Sus scrofa XP_020943663.1 fructose-bisphosphate aldolase A isoform X4

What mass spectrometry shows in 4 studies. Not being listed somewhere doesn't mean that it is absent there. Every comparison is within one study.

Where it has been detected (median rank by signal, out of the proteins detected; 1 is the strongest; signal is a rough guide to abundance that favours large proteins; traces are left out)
• muscle satellite cells; #8 of 2700 (1 study)
• triceps brachii muscle; #8 of 950 (1 study)
• biceps femoris muscle; #8 of 910 (1 study)
• skeletal muscle; #12 of 1800 (2 studies, 10 to 14)
• skeletal muscle (upper arm); #13 of 1600 (1 study)
• skeletal muscle (thigh); #14 of 1700 (1 study)
• heart; #25 of 1300 (2 studies, 19 to 31)
• mandibular alveolar bone; #45 of 400 (1 study)
• maxillary alveolar bone; #70 of 430 (1 study)

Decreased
• DMD exon 52 deletion vs wild type, younger than 1 week [skeletal muscle of domestic pigs]: 3.1x (n=4)